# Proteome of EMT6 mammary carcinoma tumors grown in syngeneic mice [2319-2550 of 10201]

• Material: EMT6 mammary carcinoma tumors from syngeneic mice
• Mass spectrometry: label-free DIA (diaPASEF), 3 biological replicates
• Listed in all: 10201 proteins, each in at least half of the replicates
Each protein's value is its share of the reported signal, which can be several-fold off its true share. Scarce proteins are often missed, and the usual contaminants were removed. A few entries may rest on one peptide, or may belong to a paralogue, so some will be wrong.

| rank | gene | name | share (ppm) |
| --- | --- | --- | --- |
| 2319 | Hccs | Holocytochrome c-type synthase | 53 |
| 2320 | Fzd2 | Frizzled-2 | 53 |
| 2321 | Cpsf1 | Cleavage and polyadenylation specificity factor subunit 1 | 53 |
| 2322 | Slc25a20 | Mitochondrial carnitine/acylcarnitine carrier protein | 53 |
| 2323 | Smc2 | Structural maintenance of chromosomes protein 2 | 53 |
| 2324 | Pigs | GPI-anchor transamidase component PIGS | 52 |
| 2325 | Ptpn11 | Tyrosine-protein phosphatase non-receptor type 11 | 52 |
| 2326 | Nherf1 | Na(+)/H(+) exchange regulatory cofactor NHE-RF1 | 52 |
| 2327 | Isg20 | Interferon-stimulated gene 20 kDa protein | 52 |
| 2328 | Kif11 | Kinesin-like protein KIF11 | 52 |
| 2329 | Ociad2 | OCIA domain-containing protein 2 | 52 |
| 2330 | Ube2z | Ubiquitin-conjugating enzyme E2 Z | 52 |
| 2331 | Nup160 | Nuclear pore complex protein Nup160 | 52 |
| 2332 | P2rx4 | P2X purinoceptor 4 | 52 |
| 2333 | Wdr91 | WD repeat-containing protein 91 | 52 |
| 2334 | Xpo5 | Exportin-5 | 52 |
| 2335 | Mms19 | MMS19 nucleotide excision repair protein homolog | 52 |
| 2336 | Wdr5 | WD repeat-containing protein 5 | 52 |
| 2337 | Ufc1 | Ubiquitin-fold modifier-conjugating enzyme 1 | 52 |
| 2338 | Strn3 | Striatin-3 | 52 |
| 2339 | Gmpr2 | GMP reductase 2 | 52 |
| 2340 | Adk | Adenosine kinase | 52 |
| 2341 | Ifi202 | Interferon-activable protein 202 | 52 |
| 2342 | Pi4k2a | Phosphatidylinositol 4-kinase type 2-alpha | 52 |
| 2343 | Trappc3 | Trafficking protein particle complex subunit 3 | 52 |
| 2344 | Dis3 | Exosome complex exonuclease RRP44 | 52 |
| 2345 | Cpsf3 | Cleavage and polyadenylation specificity factor subunit 3 | 52 |
| 2346 | Rbpj | Recombining binding protein suppressor of hairless | 52 |
| 2347 | Tor3a | Torsin-3A | 52 |
| 2348 | Ndufa6 | NADH dehydrogenase [ubiquinone] 1 alpha subcomplex subunit 6 | 52 |
| 2349 | Ndufs5 | NADH dehydrogenase [ubiquinone] iron-sulfur protein 5 | 52 |
| 2350 | Wdfy1 | WD repeat and FYVE domain-containing protein 1 | 52 |
| 2351 | Smarcd2 | SWI/SNF-related matrix-associated actin-dependent regulator of chromatin subfamily D member 2 | 52 |
| 2352 | Rbm15 | RNA-binding protein 15 | 52 |
| 2353 | Tktl1 | Transketolase-like protein 1 | 52 |
| 2354 | Poldip2 | Polymerase delta-interacting protein 2 | 52 |
| 2355 | Agk | Acylglycerol kinase, mitochondrial | 52 |
| 2356 | Cers5 | Ceramide synthase 5 | 52 |
| 2357 | Btf3l4 | Transcription factor BTF3 homolog 4 | 51 |
| 2358 | Abcd3 | ATP-binding cassette sub-family D member 3 | 51 |
| 2359 | Tax1bp3 | Tax1-binding protein 3 | 51 |
| 2360 | Pxdn | Peroxidasin homolog | 51 |
| 2361 | Akr7a2 | Aflatoxin B1 aldehyde reductase member 2 | 51 |
| 2362 | Tinagl1 | Tubulointerstitial nephritis antigen-like | 51 |
| 2363 | Nradd | Death domain-containing membrane protein NRADD | 51 |
| 2364 | Sms | Spermine synthase | 51 |
| 2365 | Cpne2 | Copine-2 | 51 |
| 2366 | Tbl3 | Transducin beta-like protein 3 | 51 |
| 2367 | Fhip2a | FHF complex subunit HOOK interacting protein 2A | 51 |
| 2368 | Grwd1 | Glutamate-rich WD repeat-containing protein 1 | 51 |
| 2369 | Aifm2 | Ferroptosis suppressor protein 1 | 51 |
| 2370 | Nab2 | NGFI-A-binding protein 2 | 51 |
| 2371 | Mon2 | Protein MON2 homolog | 51 |
| 2372 | Mocs3 | Adenylyltransferase and sulfurtransferase MOCS3 | 51 |
| 2373 | Ncf1 | Neutrophil cytosol factor 1 | 51 |
| 2374 | Trps1 | Zinc finger transcription factor Trps1 | 51 |
| 2375 | Mri1 | Methylthioribose-1-phosphate isomerase | 50 |
| 2376 | Usp4 | Ubiquitin carboxyl-terminal hydrolase 4 | 50 |
| 2377 | P3h3 | Prolyl 3-hydroxylase 3 | 50 |
| 2378 | Ccar2 | Cell cycle and apoptosis regulator protein 2 | 50 |
| 2379 | Ube3a | Ubiquitin-protein ligase E3A | 50 |
| 2380 | Dnajc11 | DnaJ homolog subfamily C member 11 | 50 |
| 2381 | Cemip2 | Cell surface hyaluronidase | 50 |
| 2382 | Glmp | Glycosylated lysosomal membrane protein | 50 |
| 2383 | Gapvd1 | GTPase-activating protein and VPS9 domain-containing protein 1 | 50 |
| 2384 | Xpnpep3 | Xaa-Pro aminopeptidase 3 | 50 |
| 2385 | Memo1 | Protein MEMO1 | 50 |
| 2386 | Usp39 | Ubiquitin carboxyl-terminal hydrolase 39 | 50 |
| 2387 | Sqle | Squalene monooxygenase | 50 |
| 2388 | Fkbp8 | Peptidyl-prolyl cis-trans isomerase FKBP8 | 50 |
| 2389 | Ufl1 | E3 UFM1-protein ligase 1 | 50 |
| 2390 | Ranbp9 | Ran-binding protein 9 | 50 |
| 2391 | Tgoln1 | Trans-Golgi network integral membrane protein 1 | 50 |
| 2392 | Stab1 | Stabilin-1 | 50 |
| 2393 | Cd82 | CD82 antigen | 50 |
| 2394 | Pitpnm1 | Membrane-associated phosphatidylinositol transfer protein 1 | 50 |
| 2395 | Rpl22l1 | Ribosomal protein eL22-like 1 | 50 |
| 2396 | Hsdl1 | Inactive hydroxysteroid dehydrogenase-like protein 1 | 50 |
| 2397 | Ppih | Peptidyl-prolyl cis-trans isomerase H | 50 |
| 2398 | Gopc | Golgi-associated PDZ and coiled-coil motif-containing protein | 50 |
| 2399 | Rps6kb2 | Ribosomal protein S6 kinase beta-2 | 50 |
| 2400 | Lemd2 | LEM domain-containing protein 2 | 50 |
| 2401 | Agpat1 | 1-acyl-sn-glycerol-3-phosphate acyltransferase alpha | 50 |
| 2402 | Cdk2 | Cyclin-dependent kinase 2 | 50 |
| 2403 | Elmo1 | Engulfment and cell motility protein 1 | 50 |
| 2404 | Vkorc1l1 | Vitamin K epoxide reductase complex subunit 1-like protein 1 | 50 |
| 2405 | Brk1 | Protein BRICK1 | 50 |
| 2406 | Shc1 | SHC-transforming protein 1 | 49 |
| 2407 | C9 | Complement component C9 | 49 |
| 2408 | Itgb3 | Integrin beta-3 | 49 |
| 2409 | Fblim1 | Filamin-binding LIM protein 1 | 49 |
| 2410 | Dtx3l | E3 ubiquitin-protein ligase DTX3L | 49 |
| 2411 | Arhgef7 | Rho guanine nucleotide exchange factor 7 | 49 |
| 2412 | Thoc2 | THO complex subunit 2 | 49 |
| 2413 | Ercc3 | General transcription and DNA repair factor IIH helicase/translocase subunit XPB | 49 |
| 2414 | Pum2 | Pumilio homolog 2 | 49 |
| 2415 | Mecr | Enoyl-[acyl-carrier-protein] reductase, mitochondrial | 49 |
| 2416 | Tmem126a | Transmembrane protein 126A | 49 |
| 2417 | Arpin | Arpin | 49 |
| 2418 | Comtd1 | Catechol O-methyltransferase domain-containing protein 1 | 49 |
| 2419 | Ncf4 | Neutrophil cytosol factor 4 | 49 |
| 2420 | Nif3l1 | NIF3-like protein 1 | 49 |
| 2421 | Jak1 | Tyrosine-protein kinase JAK1 | 49 |
| 2422 | Mmp14 | Matrix metalloproteinase-14 | 49 |
| 2423 | Igf2bp2 | Insulin-like growth factor 2 mRNA-binding protein 2 | 49 |
| 2424 | Lrrc47 | Leucine-rich repeat-containing protein 47 | 49 |
| 2425 | Ndufaf2 | NADH dehydrogenase [ubiquinone] 1 alpha subcomplex assembly factor 2 | 49 |
| 2426 | P18527 | Ig heavy chain V region 914 | 49 |
| 2427 | Tiprl | TIP41-like protein | 49 |
| 2428 | Frg1 | Protein FRG1 | 49 |
| 2429 | Smad1 | Mothers against decapentaplegic homolog 1 | 49 |
| 2430 | Gk | Glycerol kinase | 49 |
| 2431 | Sh3glb1 | Endophilin-B1 | 49 |
| 2432 | Gcsh | Glycine cleavage system H protein, mitochondrial | 49 |
| 2433 | Seh1l | Nucleoporin SEH1 | 49 |
| 2434 | Cavin2 | Caveolae-associated protein 2 | 49 |
| 2435 | Nup54 | Nuclear pore complex protein Nup54 | 49 |
| 2436 | Rfc2 | Replication factor C subunit 2 | 48 |
| 2437 | Trip13 | Pachytene checkpoint protein 2 homolog | 48 |
| 2438 | Mgat1 | Alpha-1,3-mannosyl-glycoprotein 2-beta-N-acetylglucosaminyltransferase | 48 |
| 2439 | Ctbp2 | C-terminal-binding protein 2 | 48 |
| 2440 | Stk4 | Serine/threonine-protein kinase 4 | 48 |
| 2441 | Cul5 | Cullin-5 | 48 |
| 2442 | Oasl1 | 2'-5'-oligoadenylate synthase-like protein 1 | 48 |
| 2443 | Trip12 | E3 ubiquitin-protein ligase TRIP12 | 48 |
| 2444 | Pigu | GPI-anchor transamidase component PIGU | 48 |
| 2445 | Elmo2 | Engulfment and cell motility protein 2 | 48 |
| 2446 | Nup50 | Nuclear pore complex protein Nup50 | 48 |
| 2447 | Crkl | Crk-like protein | 48 |
| 2448 | Agpat2 | 1-acyl-sn-glycerol-3-phosphate acyltransferase beta | 48 |
| 2449 | Klrg2 | Killer cell lectin-like receptor subfamily G member 2 | 48 |
| 2450 | Csnk1a1 | Casein kinase I isoform alpha | 48 |
| 2451 | Mbl1 | Mannose-binding protein A | 48 |
| 2452 | Slc7a5 | Large neutral amino acids transporter small subunit 1 | 48 |
| 2453 | Uba5 | Ubiquitin-like modifier-activating enzyme 5 | 48 |
| 2454 | Fkbp7 | Peptidyl-prolyl cis-trans isomerase FKBP7 | 48 |
| 2455 | Kdsr | 3-ketodihydrosphingosine reductase | 48 |
| 2456 | Kifc1 | Kinesin-like protein KIFC1 | 48 |
| 2457 | Chd4 | Chromodomain-helicase-DNA-binding protein 4 | 48 |
| 2458 | Afm | Afamin | 48 |
| 2459 | Os9 | Protein OS-9 | 48 |
| 2460 | Stag1 | Cohesin subunit SA-1 | 48 |
| 2461 | Kpna4 | Importin subunit alpha-3 | 48 |
| 2462 | Mndal | Myeloid cell nuclear differentiation antigen-like protein | 48 |
| 2463 | Ptpn9 | Tyrosine-protein phosphatase non-receptor type 9 | 48 |
| 2464 | Rela | Transcription factor p65 | 48 |
| 2465 | Gba1 | Lysosomal acid glucosylceramidase | 48 |
| 2466 | Ftsj3 | pre-rRNA 2'-O-ribose RNA methyltransferase FTSJ3 | 48 |
| 2467 | Ubl5 | Ubiquitin-like protein 5 | 48 |
| 2468 | Prune1 | Exopolyphosphatase PRUNE1 | 48 |
| 2469 | Prickle1 | Prickle-like protein 1 | 48 |
| 2470 | Luc7l | Putative RNA-binding protein Luc7-like 1 | 48 |
| 2471 | Rad21 | Double-strand-break repair protein rad21 homolog | 48 |
| 2472 | Mrpl21 | Large ribosomal subunit protein bL21m | 48 |
| 2473 | Trim25 | E3 ubiquitin/ISG15 ligase TRIM25 | 48 |
| 2474 | Pycr3 | Pyrroline-5-carboxylate reductase 3 | 48 |
| 2475 | Coro7 | Coronin-7 | 48 |
| 2476 | Gns | N-acetylglucosamine-6-sulfatase | 48 |
| 2477 | Pofut2 | GDP-fucose protein O-fucosyltransferase 2 | 48 |
| 2478 | Tubb4a | Tubulin beta-4A chain | 47 |
| 2479 | Scrib | Protein scribble homolog | 47 |
| 2480 | Nt5c | 5'(3')-deoxyribonucleotidase, cytosolic type | 47 |
| 2481 | Scyl1 | N-terminal kinase-like protein | 47 |
| 2482 | Tmx4 | Thioredoxin-related transmembrane protein 4 | 47 |
| 2483 | Ankh | Mineralization regulator ANKH | 47 |
| 2484 | H2az1/H2az2 | Histone H2A.Z | 47 |
| 2485 | Cryzl1 | Quinone oxidoreductase-like protein 1 | 47 |
| 2486 | Gmppa | Mannose-1-phosphate guanylyltransferase regulatory subunit alpha | 47 |
| 2487 | Mcemp1 | Mast cell-expressed membrane protein 1 | 47 |
| 2488 | Clptm1l | Lipid scramblase CLPTM1L | 47 |
| 2489 | Irf2bpl | Probable E3 ubiquitin-protein ligase IRF2BPL | 47 |
| 2490 | Ifit1 | Antiviral innate immune response effector IFIT1 | 47 |
| 2491 | Elp3 | Elongator complex protein 3 | 47 |
| 2492 | Nup35 | Nucleoporin NUP35 | 47 |
| 2493 | Mfge8 | Lactadherin | 47 |
| 2494 | Atp6v1d | V-type proton ATPase subunit D | 47 |
| 2495 | Ndufa3 | NADH dehydrogenase [ubiquinone] 1 alpha subcomplex subunit 3 | 47 |
| 2496 | Dhrs7b | Dehydrogenase/reductase SDR family member 7B | 47 |
| 2497 | Exosc9 | Exosome complex component RRP45 | 47 |
| 2498 | Nol11 | Nucleolar protein 11 | 47 |
| 2499 | Gnao1 | Guanine nucleotide-binding protein G(o) subunit alpha | 47 |
| 2500 | Kdm1a | Lysine-specific histone demethylase 1A | 47 |
| 2501 | Ppp3r1 | Calcineurin subunit B type 1 | 47 |
| 2502 | Srrm1 | Serine/arginine repetitive matrix protein 1 | 47 |
| 2503 | Birc6 | Dual E2 ubiquitin-conjugating enzyme/E3 ubiquitin-protein ligase BIRC6 | 47 |
| 2504 | Ndufa12 | NADH dehydrogenase [ubiquinone] 1 alpha subcomplex subunit 12 | 47 |
| 2505 | Rufy1 | RUN and FYVE domain-containing protein 1 | 47 |
| 2506 | Fam98a | Protein FAM98A | 47 |
| 2507 | Pcyox1l | Prenylcysteine oxidase 1-like | 47 |
| 2508 | Pdap1 | 28 kDa heat- and acid-stable phosphoprotein | 47 |
| 2509 | RtcA | RNA 3'-terminal phosphate cyclase | 47 |
| 2510 | Ufd1 | Ubiquitin recognition factor in ER-associated degradation protein 1 | 47 |
| 2511 | Nsa2 | Ribosome biogenesis protein NSA2 homolog | 47 |
| 2512 | Sigmar1 | Sigma non-opioid intracellular receptor 1 | 47 |
| 2513 | Aga | N(4)-(beta-N-acetylglucosaminyl)-L-asparaginase | 47 |
| 2514 | Ctnnb1 | Catenin beta-1 | 47 |
| 2515 | Scd4 | Stearoyl-CoA desaturase 4 | 47 |
| 2516 | Mrps34 | Small ribosomal subunit protein mS34 | 47 |
| 2517 | Dctn4 | Dynactin subunit 4 | 47 |
| 2518 | Itih1 | Inter-alpha-trypsin inhibitor heavy chain H1 | 47 |
| 2519 | Utp4 | U3 small nucleolar RNA-associated protein 4 homolog | 47 |
| 2520 | Nup107 | Nuclear pore complex protein Nup107 | 47 |
| 2521 | Alad | Delta-aminolevulinic acid dehydratase | 47 |
| 2522 | Pnkp | Bifunctional polynucleotide phosphatase/kinase | 46 |
| 2523 | Dpagt1 | UDP-N-acetylglucosamine--dolichyl-phosphate N-acetylglucosaminephosphotransferase | 46 |
| 2524 | Pld3 | 5'-3' exonuclease PLD3 | 46 |
| 2525 | Atg3 | Ubiquitin-like-conjugating enzyme ATG3 | 46 |
| 2526 | Gfus | GDP-L-fucose synthase | 46 |
| 2527 | Utp18 | U3 small nucleolar RNA-associated protein 18 homolog | 46 |
| 2528 | Fech | Ferrochelatase, mitochondrial | 46 |
| 2529 | Tradd | Tumor necrosis factor receptor type 1-associated DEATH domain protein | 46 |
| 2530 | Ppat | Amidophosphoribosyltransferase | 46 |
| 2531 | Nat10 | RNA cytidine acetyltransferase | 46 |
| 2532 | Map1b | Microtubule-associated protein 1B | 46 |
| 2533 | Ppp5c | Serine/threonine-protein phosphatase 5 | 46 |
| 2534 | Oas1a | 2'-5'-oligoadenylate synthase 1A | 46 |
| 2535 | Nup214 | Nuclear pore complex protein Nup214 | 46 |
| 2536 | Trex1 | Three-prime repair exonuclease 1 | 46 |
| 2537 | Ctnnbl1 | Beta-catenin-like protein 1 | 46 |
| 2538 | Epha7 | Ephrin type-A receptor 7 | 46 |
| 2539 | Ripk1 | Receptor-interacting serine/threonine-protein kinase 1 | 46 |
| 2540 | Fzr1 | Fizzy-related protein homolog | 46 |
| 2541 | Tomm6 | Mitochondrial import receptor subunit TOM6 homolog | 46 |
| 2542 | Gja1 | Gap junction alpha-1 protein | 46 |
| 2543 | Dap3 | Small ribosomal subunit protein mS29 | 46 |
| 2544 | Hmgcl | Hydroxymethylglutaryl-CoA lyase, mitochondrial | 46 |
| 2545 | Babam1 | BRISC and BRCA1-A complex member 1 | 46 |
| 2546 | Adam17 | Disintegrin and metalloproteinase domain-containing protein 17 | 46 |
| 2547 | Mccc1 | Methylcrotonoyl-CoA carboxylase subunit alpha, mitochondrial | 46 |
| 2548 | Osbp | Oxysterol-binding protein 1 | 46 |
| 2549 | Mapk14 | Mitogen-activated protein kinase 14 | 46 |
| 2550 | Gnb4 | Guanine nucleotide-binding protein subunit beta-4 | 46 |